**Rattus norvegicus RNA binding motif protein 19 (Rbm19)**

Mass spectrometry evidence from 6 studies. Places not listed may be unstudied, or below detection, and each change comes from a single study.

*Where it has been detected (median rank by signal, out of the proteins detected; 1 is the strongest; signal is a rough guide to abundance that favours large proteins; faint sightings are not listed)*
  heart primordium [no. 1600 of 7200 (1 study)]
  primitive heart tube [no. 2200 of 7100 (1 study)]
  INS-1 cells [no. 2300 of 5000 (1 study)]
  R28 cells [no. 2300 of 4200 (1 study)]
  NR8383 cells [no. 2800 of 6000 (1 study)]
  INS-1E cells [no. 4100 of 10000 (1 study)]

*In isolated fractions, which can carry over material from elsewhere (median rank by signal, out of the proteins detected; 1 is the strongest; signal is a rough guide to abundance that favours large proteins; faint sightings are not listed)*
  INS-1E cells, nucleus [no. 2300 of 9300 (1 study)]
  INS-1E cells, membranes [no. 2400 of 9300 (1 study)]

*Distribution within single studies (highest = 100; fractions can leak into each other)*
  fractions of INS-1E cells: nucleus 100, membranes 83, whole 37, cytoplasm 4

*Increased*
  3 days of differentiation vs undifferentiated myoblasts [membrane-enriched fraction of rat L6 myoblast cell line differentiated into myotubes]: 1.3-fold (n=3)
  7-day myotubes vs undifferentiated myoblasts [membrane-enriched fraction of rat L6 myoblast cell line differentiated into myotubes]: 1.4-fold (n=3)

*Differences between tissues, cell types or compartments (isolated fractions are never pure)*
  cytoplasm vs total lysate [Rattus norvegicus INS-1E cells]: 9.2-fold lower (n=3)
  membrane fraction vs total lysate [Rattus norvegicus INS-1E cells]: 1.8-fold higher (n=3)
  nucleus vs total lysate [Rattus norvegicus INS-1E cells]: 2.5-fold higher (n=3)